Title: Trypanosoma cruzi TCDM_06297 (Transmembrane 9 superfamily member)

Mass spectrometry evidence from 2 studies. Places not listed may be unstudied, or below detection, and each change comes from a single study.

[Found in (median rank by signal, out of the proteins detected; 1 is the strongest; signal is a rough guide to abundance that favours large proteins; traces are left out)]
cultured cells (Trypanosoma cruzi with Rattus norvegicus) | #1100 of 3100 (1 study)
cultured cells | #1500 of 3700 (1 study)

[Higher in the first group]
metacyclic trypomastigotes vs epimastigotes [Trypanosoma cruzi Sylvio X10 metacyclic trypomastigotes purified from culture vs Trypanosoma cruzi Sylvio X10 epimastigotes from axenic culture]: 1.6x (n=4)
amastigotes vs epimastigotes [Trypanosoma cruzi Sylvio X10 amastigotes purified from infected H9-C2 cardiomyocyte cultures vs Trypanosoma cruzi Sylvio X10 epimastigotes from axenic culture]: 13x (n=4)
cell-derived trypomastigotes vs epimastigotes [Trypanosoma cruzi Sylvio X10 cell culture-derived trypomastigotes from infected H9-C2 cardiomyocyte cultures vs Trypanosoma cruzi Sylvio X10 epimastigotes from axenic culture]: 2.9x (n=4)